== Targeted polar metabolites in Antarctic seawater microbial communities incubated at ambient temperature and salinity (HILIC, positive mode) ==

Surface seawater from near Palmer Station was incubated for about ten days at 0 °C and salinity 35, matching ambient conditions. The carboys were enriched with f/2 nutrients to prevent nutrient limitation and kept on a 20:4 hour light:dark cycle. This was the control for incubations simulating sea-ice formation and melt. The particulate matter was harvested during exponential growth and analysed by targeted HILIC LC-MS in positive mode.

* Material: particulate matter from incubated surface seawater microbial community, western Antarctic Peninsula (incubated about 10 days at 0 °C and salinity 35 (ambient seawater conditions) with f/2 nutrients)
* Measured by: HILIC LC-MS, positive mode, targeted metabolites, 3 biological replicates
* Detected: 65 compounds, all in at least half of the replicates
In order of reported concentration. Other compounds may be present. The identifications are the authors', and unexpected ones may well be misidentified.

* Glucosylglycerol
* Alanine
* Glutamine
* Proline
* Glutamic acid
* Glycerophosphocholine
* Aspartic acid
* Asparagine
* Arginine
* Lysine
* N-Acetylserine
* Threonine
* Cysteinylglycine
* Ornithine
* Homoserine
* Betaine
* Glutathione disulfide
* Homarine
* Hypotaurine
* Choline
* Leucine or Isoleucine
* beta-Alanine
* Tyrosine
* Serine
* Dimethylsulfoniopropionate
* Methionine sulfoxide
* Methionine
* Histidine
* Nicotinic acid or Nicotinamide
* Glycine
* Adenosine
* Trigonelline
* beta-Glutamic acid
* Hypoxanthine
* Cytidine
* Guanine
* Guanosine
* Citrulline
* 4-Hydroxyisoleucine
* Adenine
* N-Acetylglucosamine
* Trimethylamine N-oxide
* CAR 2:0
* trans-4-Hydroxyproline
* Cytosine
* Carnitine
* S-Adenosylhomocysteine
* Argininosuccinic acid
* Chitobiose
* Cystathionine
* N6-Acetyllysine
* Trimethyllysine
* Ophthalmic acid
* Ectoine
* Muramic acid
* Cystine
* Creatine
* Stachydrine
* CAR 3:0
* Methylmalonylcarnitine
* Betonicine
* Thiamine monophosphate
* 6-Methyladenine
* Turicine
* Anserine

Glucosylglycerol, alanine, glutamine and proline dominate, with glutamic acid next and glycerophosphocholine and other amino acids further down. The nutrient addition and closed bottles make this a bloom-like community, and its community structure did not differ from that of the other incubation treatments.